# Central carbon, nucleotide and NAD metabolites in untreated human normal lung fibroblasts

Normal human lung fibroblasts were grown in culture without added factors and extracted for a targeted panel of glycolytic, pentose phosphate, TCA cycle, adenine nucleotide and NAD(P) metabolites. Several isomers, such as glucose 6-phosphate and fructose 6-phosphate, were not separated and are reported together.

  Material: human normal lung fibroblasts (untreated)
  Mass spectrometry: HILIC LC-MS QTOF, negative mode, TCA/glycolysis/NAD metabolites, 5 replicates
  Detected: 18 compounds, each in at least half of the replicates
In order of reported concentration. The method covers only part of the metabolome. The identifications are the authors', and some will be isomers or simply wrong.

rank	compound
1	ATP
2	Fructose 1,6-bisphosphate
3	Citric acid or Isocitric acid
4	AMP
5	ADP
6	NAD+
7	Glucose 6-phosphate or Fructose 6-phosphate
8	Malic acid
9	Erythrose 4-phosphate
10	Ribose 5-phosphate or Xylulose 5-phosphate
11	NADPH
12	6-Phosphogluconic acid
13	Sedoheptulose 7-phosphate
14	2-Phosphoglyceric acid or 3-Phosphoglyceric acid
15	NADP+
16	NADH
17	Acetyl-CoA
18	FAD

ATP is the most abundant metabolite measured, well above ADP and AMP, which fits actively respiring cells. Among the redox cofactors, oxidized NAD+ far exceeds NADH, while NADPH exceeds NADP+, matching the usual oxidized NAD and reduced NADP pools.